Title: Akr1a1, Aldo-keto reductase family 1 member A1 in Mus musculus (entries 1 to 293 of 587)

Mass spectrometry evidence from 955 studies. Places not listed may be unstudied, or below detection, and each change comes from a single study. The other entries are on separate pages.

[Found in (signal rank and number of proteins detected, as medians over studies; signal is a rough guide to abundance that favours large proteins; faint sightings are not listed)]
- kidney — no. 24 of 4800 (28 studies, middle half 17 to 52)
- kidney cortex — no. 18 of 1700 (2 studies, 16 to 19)
- bone marrow-derived macrophages (Mus musculus with Mycobacterium avium) — no. 25 of 2100 (1 study)
- kidney tubules — no. 44 of 6100 (2 studies, 43 to 44)
- kidney (Mus musculus with Mouse kidney parvovirus) — no. 30 of 2100 (1 study)
- late 2-cell embryo — no. 67 of 5200 (2 studies, 48 to 86)
- late 1-cell embryo — no. 68 of 5200 (2 studies, 48 to 88)
- liver sinusoidal endothelial cells — no. 77 of 6500 (1 study)
- preosteoclasts — no. 88 of 5600 (1 study)
- MII oocytes — no. 78 of 3800 (4 studies, 57 to 140)
- bone marrow-derived macrophages — no. 82 of 3600 (13 studies, middle half 69 to 130)
- cultured microglia — no. 120 of 7000 (1 study)
- mini-oocytes — no. 120 of 6000 (1 study)
- morula — no. 76 of 2400 (4 studies, 51 to 94)
- full-grown oocytes — no. 90 of 3200 (2 studies, 79 to 100)
- 8-cell embryo — no. 69 of 1900 (4 studies, 46 to 87)
- Hoxb8-derived macrophages — no. 120 of 5100 (2 studies, 69 to 160)
- trachea — no. 58 of 1300 (1 study)
- 4-cell embryo — no. 68 of 1700 (4 studies, 46 to 87)
- kidney abscess (Mus musculus with Staphylococcus aureus) — no. 77 of 2100 (1 study)
- macrophages — no. 130 of 5500 (2 studies, 68 to 190)
- 1-cell embryo — no. 82 of 2000 (2 studies, 75 to 89)
- 2-cell embryo — no. 80 of 1800 (2 studies, 74 to 87)
- bone marrow-derived dendritic cells (Mus musculus with Murine coronavirus) — no. 98 of 2600 (1 study)
- germinal vesicle oocytes — no. 120 of 3800 (2 studies, 90 to 160)
- immortalized macrophages — no. 130 of 3400 (2 studies, 93 to 160)
- oocytes and preimplantation embryos — no. 120 of 2600 (1 study)
- alveolar macrophages — no. 140 of 4000 (1 study)
- oocytes — no. 100 of 2000 (8 studies, middle half 90 to 120)
- metaphase II oocytes — no. 93 of 1600 (1 study)
- bEnd.3 cells — no. 170 of 5300 (2 studies, 160 to 180)
- epididymal white adipose tissue — no. 160 of 4800 (5 studies, 66 to 510)
- liver — no. 160 of 4400 (98 studies, middle half 130 to 230)
- abscess interface (Mus musculus with Staphylococcus aureus) — no. 120 of 2200 (1 study)
- visceral adipose tissue — no. 200 of 6300 (2 studies, 150 to 260)
- IMG microglial cells — no. 220 of 7700 (2 studies, 120 to 330)
- type II pneumocytes — no. 100 of 1600 (1 study)
- immortalized bone marrow-derived macrophages — no. 170 of 4400 (5 studies, 130 to 300)
- splenic red pulp macrophages — no. 210 of 6400 (1 study)
- kidney glomerulus — no. 250 of 8800 (1 study)
- pericytes — no. 190 of 5000 (1 study)
- liver endothelial cells — no. 180 of 4100 (1 study)
- bone marrow-derived dendritic cells — no. 150 of 2900 (2 studies, 140 to 170)
- colonic mucus — no. 110 of 1500 (1 study)
- Paneth cells — no. 200 of 4600 (1 study)
- reprogrammed hepatocytes — no. 180 of 3800 (1 study)
- blastocyst — no. 190 of 4200 (5 studies, 120 to 390)
- Paneth cells (Mus musculus with Salmonella enterica) — no. 200 of 4600 (1 study)
- bone marrow inflammatory monocytes — no. 260 of 6700 (1 study)
- subcutaneous adipose tissue — no. 250 of 6200 (2 studies, 210 to 290)
- distal colon — no. 250 of 6000 (1 study)
- proximal colon — no. 250 of 5900 (1 study)
- gonadal white adipocytes — no. 290 of 7600 (1 study)
- peripheral nerve — no. 180 of 2900 (1 study)
- stomach — no. 300 of 7700 (3 studies, 290 to 400)
- BV-2 cells — no. 270 of 6000 (5 studies, 160 to 510)
- small intestine — no. 250 of 5200 (3 studies, 79 to 360)
- cecum — no. 230 of 4200 (1 study)
- glomeruli — no. 360 of 9700 (1 study)
- glomerulus — no. 240 of 4200 (5 studies, 36 to 650)
- paw skin — no. 310 of 6900 (2 studies, 280 to 340)
- intestine — no. 290 of 6000 (4 studies, 83 to 780)
- sciatic nerve — no. 280 of 5500 (6 studies, 220 to 400)
- calvarial osteoblasts — no. 260 of 4800 (1 study)
- Hepa 1-6 cells — no. 300 of 6100 (2 studies, 260 to 330)
- gonadal adipose tissue — no. 310 of 6400 (1 study)
- large intestine — no. 340 of 7300 (1 study)
- RAW264.7 cells (Mus musculus with Streptococcus suis) — no. 220 of 2800 (1 study)
- brain endothelial cells — no. 250 of 3700 (6 studies, 92 to 370)
- renal proximal tubule cells — no. 190 of 2000 (1 study)
- jejunum — no. 290 of 4500 (4 studies, 200 to 600)
- pancreatic islets — no. 320 of 5500 (7 studies, 250 to 670)
- alveolar type 2 cells — no. 270 of 3700 (1 study)
- primary hepatocytes — no. 310 of 4900 (2 studies, 190 to 430)
- testis — no. 330 of 5500 (8 studies, middle half 260 to 450)
- osteoclasts — no. 270 of 3400 (1 study)
- spinal cord stem cell cultures — no. 330 of 4900 (1 study)
- B16 cells — no. 360 of 5600 (1 study)
- pulmonary artery smooth muscle cells — no. 230 of 2200 (1 study)
- subcutaneous white adipose tissue — no. 380 of 6100 (3 studies, 340 to 720)
- bronchoalveolar lavage fluid — no. 160 of 1100 (3 studies, 150 to 460)
- iKras PDAC cells — no. 350 of 5100 (1 study)
- cochlea — no. 180 of 1300 (1 study)
- cortical cultures (Mus musculus with Human alphaherpesvirus 1) — no. 330 of 4100 (1 study)
- lung fibroblasts — no. 430 of 7100 (1 study)
- cortical cultures — no. 340 of 4200 (1 study)
- RAW264.7 cells — no. 320 of 3800 (6 studies, 100 to 740)
- urine — no. 130 of 610 (5 studies, 120 to 210)
- colon (Mus musculus with Citrobacter rodentium) — no. 360 of 4700 (1 study)
- pancreas — no. 450 of 7000 (3 studies, 410 to 480)
- microglia — no. 410 of 5600 (10 studies, middle half 290 to 470)
- NIH-3T3 cells — no. 360 of 4300 (9 studies, middle half 310 to 480)
- spinal cord macrophages — no. 500 of 8400 (1 study)
- neural retina — no. 440 of 6200 (2 studies, 370 to 500)
- skin fibroblasts — no. 400 of 5400 (1 study)
- lung tumor — no. 400 of 5000 (2 studies, 350 to 440)
- cancer-associated fibroblasts — no. 420 of 5500 (1 study)
- frontal cortex — no. 370 of 4200 (3 studies, 360 to 460)
- C2C12 cells — no. 440 of 6100 (2 studies, 300 to 580)
- BMA3.1A7 cells — no. 420 of 5500 (1 study)
- peritoneal macrophages — no. 470 of 6800 (1 study)
- colon crypt stem cells — no. 230 of 1600 (1 study)
- spinal cord — no. 330 of 3300 (6 studies, 250 to 660)
- sublingual gland — no. 360 of 3900 (1 study)
- J774A.1 cells — no. 330 of 3200 (2 studies, 150 to 510)
- intestinal organoids — no. 400 of 4600 (3 studies, 380 to 580)
- thalamus — no. 420 of 5200 (2 studies, 380 to 470)
- hepatocytes — no. 380 of 3900 (5 studies, 180 to 840)
- podocytes — no. 450 of 5500 (2 studies, 340 to 550)
- colon — no. 350 of 3400 (11 studies, middle half 340 to 530)
- nucleus pulposus — no. 400 of 4300 (1 study)
- olfactory bulb — no. 370 of 3600 (3 studies, 300 to 480)
- primary neurons — no. 440 of 5000 (2 studies, 390 to 480)
- reticulocytes — no. 280 of 2000 (1 study)
- colon tuft cells — no. 180 of 830 (1 study)
- ovary — no. 540 of 6900 (2 studies, 460 to 620)
- prostate — no. 360 of 3100 (2 studies, 340 to 380)
- lung — no. 480 of 5400 (20 studies, middle half 330 to 560)
- glomerular endothelial cells — no. 420 of 4000 (1 study)
- cortical thymic epithelial cells — no. 360 of 2900 (1 study)
- dentate gyrus — no. 410 of 3800 (2 studies, 360 to 460)
- B16-F10 cells — no. 570 of 7400 (1 study)
- forebrain — no. 450 of 4700 (2 studies, 380 to 530)
- cortico-hippocampal neurons — no. 410 of 3800 (1 study)
- sperm — no. 430 of 4200 (3 studies, 330 to 470)
- bone marrow monocytes — no. 430 of 4100 (1 study)
- peritoneal mast cells — no. 460 of 4700 (1 study)
- marginal zone B cells — no. 470 of 4900 (1 study)
- splenic marginal zone B cells — no. 470 of 4900 (1 study)
- ileum — no. 270 of 1600 (3 studies, 230 to 900)
- striatum — no. 460 of 4700 (11 studies, middle half 380 to 620)
- embryo — no. 510 of 5400 (2 studies, 61 to 950)
- colon secretory progenitor cells — no. 230 of 1100 (1 study)
- spleen — no. 580 of 7000 (10 studies, middle half 410 to 820)
- hippocampal neurons — no. 590 of 7300 (2 studies, 490 to 690)
- spermatocytes — no. 580 of 7000 (1 study)
- prefrontal cortex — no. 520 of 5600 (4 studies, 400 to 630)
- thymus — no. 620 of 7800 (3 studies, 420 to 630)
- GT1-7 cells — no. 430 of 3700 (1 study)
- blood plasma (Mus musculus with Candida albicans) — no. 150 of 450 (1 study)
- gastric epithelial cells — no. 460 of 4400 (1 study)
- AML12 cells — no. 450 of 4100 (3 studies, 420 to 470)
- LM3 cells — no. 540 of 5800 (1 study)
- embryonic fibroblasts — no. 500 of 5000 (25 studies, middle half 390 to 640)
- circle of Willis — no. 450 of 4000 (1 study)
- intestinal epithelial cells — no. 600 of 7300 (1 study)
- colon absorptive progenitor cells — no. 290 of 1600 (1 study)
- aortic arch — no. 300 of 1700 (3 studies, 250 to 830)
- midbrain — no. 510 of 5100 (1 study)
- neuroblastoma tumor — no. 660 of 8200 (2 studies, 320 to 1000)
- hippocampus — no. 460 of 4100 (48 studies, middle half 370 to 590)
- tenocytes — no. 580 of 6200 (1 study)
- astrocytes — no. 610 of 6800 (2 studies, 520 to 700)
- corpus callosum — no. 530 of 5100 (2 studies, 420 to 640)
- brain — no. 510 of 4700 (46 studies, middle half 360 to 680)
- adipose tissue — no. 600 of 6500 (1 study)
- cardiac outflow tract — no. 590 of 6200 (1 study)
- hypothalamus — no. 470 of 3900 (9 studies, middle half 440 to 540)
- NCU10K cells — no. 460 of 3600 (1 study)
- hematopoietic stem cells — no. 540 of 4900 (2 studies, 480 to 590)
- small cell lung cancer cells — no. 580 of 5700 (1 study)
- forepaw — no. 450 of 3500 (1 study)
- seminal vesicle — no. 180 of 560 (1 study)
- gonadal white adipose tissue — no. 250 of 1000 (1 study)
- fibroblasts — no. 630 of 6400 (2 studies, 540 to 710)
- peritoneal exudate cells — no. 540 of 4700 (1 study)
- cultured hippocampal neurons — no. 530 of 4400 (1 study)
- MutuDC cells — no. 640 of 6400 (1 study)
- cerebral cortex — no. 540 of 4400 (16 studies, middle half 430 to 590)
- inhibitory forebrain neurons — no. 500 of 3800 (1 study)
- spermatogonia — no. 630 of 5900 (2 studies, 320 to 940)
- brainstem — no. 580 of 5000 (2 studies, 560 to 600)
- brown adipose tissue — no. 540 of 4300 (11 studies, middle half 480 to 610)
- intestinal crypts — no. 520 of 4100 (1 study)
- MPC3 cells — no. 410 of 2500 (1 study)
- J774A.1 cells (Mus musculus with Mycobacterium smegmatis) — no. 170 of 430 (1 study)
- colon enterocytes — no. 330 of 1500 (1 study)
- cerebellum — no. 500 of 3500 (12 studies, middle half 390 to 630)
- aorta — no. 450 of 2800 (6 studies, 360 to 740)
- muscle — no. 510 of 3500 (1 study)
- cortical neurons — no. 600 of 4900 (9 studies, middle half 370 to 830)
- ventral tegmental area — no. 490 of 3200 (1 study)
- brain interstitial fluid — no. 200 of 510 (1 study)
- skin — no. 460 of 2600 (4 studies, 250 to 720)
- small intestine epithelium — no. 580 of 4200 (2 studies, 440 to 720)
- E0771 cells — no. 690 of 6000 (1 study)
- 3T3-L1 adipocytes — no. 490 of 3000 (1 study)
- cortex — no. 450 of 2500 (5 studies, 320 to 710)
- pancreatic cancer organoids — no. 640 of 5100 (1 study)
- caudate putamen — no. 340 of 1500 (1 study)
- monocytic MDSCs — no. 390 of 1900 (1 study)
- mesangial cells — no. 530 of 3500 (1 study)
- hepatoma cells — no. 840 of 8600 (1 study)
- nucleus accumbens — no. 370 of 1700 (4 studies, 330 to 500)
- flexor digitorum brevis muscle — no. 370 of 1700 (1 study)
- RIL-175 cells — no. 400 of 1900 (1 study)
- CGR8 cells — no. 710 of 6000 (1 study)
- AML cells — no. 680 of 5600 (1 study)
- bone marrow — no. 610 of 4400 (4 studies, 200 to 810)
- neocortex — no. 660 of 5100 (1 study)
- Th2 cells — no. 780 of 7200 (2 studies, 660 to 900)
- pluripotent stem cells — no. 770 of 7000 (1 study)
- C2C12 myoblasts — no. 380 of 1700 (1 study)
- medial forebrain bundle — no. 360 of 1500 (1 study)
- ileum (Mus musculus with Schistosoma mansoni) — no. 310 of 1100 (1 study)
- thoracic aorta — no. 620 of 4400 (2 studies, 470 to 770)
- submandibular gland — no. 580 of 3900 (1 study)
- back skin — no. 570 of 3600 (1 study)
- EpH4 cells — no. 400 of 1800 (1 study)
- suprachiasmatic nucleus — no. 370 of 1500 (1 study)
- round spermatids — no. 750 of 6100 (2 studies, 680 to 820)
- ventral mesencephalon — no. 370 of 1500 (1 study)
- Th17 cells — no. 650 of 4600 (2 studies, 630 to 680)
- saliva — no. 500 of 2700 (1 study)
- mammary tumor cells — no. 520 of 2800 (2 studies, 520 to 530)
- synovial fluid — no. 440 of 2000 (1 study)
- lens — no. 560 of 3100 (2 studies, 520 to 590)
- lens fiber cells — no. 480 of 2300 (1 study)
- embryonic cerebral cortex — no. 800 of 6200 (2 studies, 640 to 950)
- Y1 cells — no. 590 of 3400 (1 study)
- activated splenocytes — no. 730 of 5000 (1 study)
- mixed forebrain culture — no. 590 of 3300 (1 study)
- pancreatic cancer cells — no. 870 of 7100 (1 study)
- B cells — no. 800 of 6000 (3 studies, 570 to 2000)
- LLC cells — no. 770 of 5500 (1 study)
- gastruloids — no. 740 of 5000 (1 study)
- colon epithelial cells — no. 720 of 4700 (5 studies, 510 to 1600)
- muscle stem cells — no. 800 of 5900 (2 studies, 560 to 1000)
- dorsal root ganglion — no. 930 of 7900 (3 studies, 480 to 1100)
- hippocampal slice culture — no. 440 of 1800 (1 study)
- rectus femoris muscle — no. 550 of 2700 (1 study)
- CLU177 cells — no. 680 of 4100 (1 study)
- femur — no. 650 of 3700 (2 studies, 390 to 920)
- embryonic stem cells — no. 750 of 4900 (26 studies, middle half 610 to 990)
- Purkinje cells — no. 550 of 2600 (1 study)
- preMegE bone marrow progenitors — no. 700 of 4200 (1 study)
- CD8+ T cells — no. 870 of 6500 (15 studies, middle half 670 to 1100)
- intestinal juice — no. 210 of 360 (1 study)
- Pfa1 cells — no. 700 of 4100 (1 study)
- intestinal dendritic cells — no. 260 of 580 (1 study)
- spinal cord neural stem cells — no. 810 of 5400 (1 study)
- tear fluid — no. 410 of 1300 (2 studies)
- natural killer cells — no. 760 of 4600 (2 studies, 570 to 960)
- cortical projection neurons — no. 430 of 1400 (1 study)
- retina — no. 630 of 3000 (16 studies, middle half 510 to 680)
- right atrium — no. 840 of 5500 (2 studies, 670 to 1000)
- blood basophils — no. 690 of 3700 (1 study)
- dentate gyrus granule cell layer — no. 700 of 3700 (1 study)
- fetal liver HSPCs — no. 710 of 3800 (1 study)
- left atrium — no. 840 of 5300 (2 studies, 670 to 1000)
- pelvis — no. 910 of 6100 (1 study)
- cortical neurons (Mus musculus with West Nile virus) — no. 810 of 4800 (1 study)
- primary myoblasts — no. 840 of 5000 (2 studies, 250 to 1400)
- CD4+ T cells — no. 940 of 6100 (9 studies, middle half 610 to 980)
- MEF cells — no. 860 of 5100 (1 study)
- lymph node fibroblastic reticular cells — no. 640 of 2800 (1 study)
- left ventricle — no. 840 of 4700 (6 studies, 460 to 1200)
- motor cortex — no. 560 of 2100 (1 study)
- lymph node T cells — no. 1000 of 7000 (1 study)
- preCFU-E bone marrow progenitors — no. 820 of 4400 (1 study)
- bone marrow pro/pre-B cells — no. 800 of 4200 (1 study)
- forearm bone — no. 990 of 6400 (1 study)
- pancreatic epithelial cells — no. 920 of 5400 (1 study)
- C2C12 myotubes — no. 760 of 3700 (4 studies, 430 to 1500)
- head — no. 960 of 5800 (1 study)
- hippocampal CA pyramidal cell layer — no. 780 of 3800 (1 study)
- blood myeloid cells — no. 980 of 6000 (1 study)
- small mesenteric artery — no. 420 of 1100 (1 study)
- embryo head — no. 1100 of 7400 (1 study)
- activated B cells — no. 1100 of 7800 (2 studies, 980 to 1300)
- right ventricle — no. 900 of 4800 (4 studies, 710 to 1300)
- blood progenitor cells — no. 1200 of 8300 (1 study)
- cytotoxic T cells — no. 1100 of 6600 (5 studies, 930 to 1200)
- lung endothelial cells — no. 400 of 900 (1 study)
- tendon — no. 720 of 3000 (2 studies, 440 to 1000)
- lung tumor-derived cells — no. 570 of 1800 (1 study)
- soleus muscle — no. 800 of 3500 (8 studies, middle half 580 to 1000)
- medial prefrontal cortex — no. 670 of 2400 (1 study)
- γδT17 cells — no. 1100 of 6100 (1 study)
- hepatocellular carcinoma tumor — no. 450 of 1100 (1 study)
- activated T cells — no. 650 of 2300 (1 study)
- extensor digitorum longus muscle — no. 800 of 3400 (2 studies, 520 to 1100)
- diaphragm — no. 1100 of 6100 (1 study)
- neural progenitor cells — no. 950 of 4600 (2 studies, 510 to 1400)
- retinal progenitor cells — no. 960 of 4700 (1 study)
- quadriceps muscle — no. 780 of 3100 (3 studies, 510 to 1300)
- dorsal root ganglion macrophages — no. 600 of 1900 (1 study)
- spleen T cells — no. 810 of 3300 (1 study)
- neural stem cells — no. 840 of 3600 (4 studies, 610 to 1000)
- calvaria — no. 950 of 4600 (1 study)
- cerebrospinal fluid — no. 600 of 1800 (5 studies, 320 to 920)
- spleen B cells — no. 1100 of 5900 (2 studies, 890 to 1300)
- ear dermis — no. 620 of 2000 (1 study)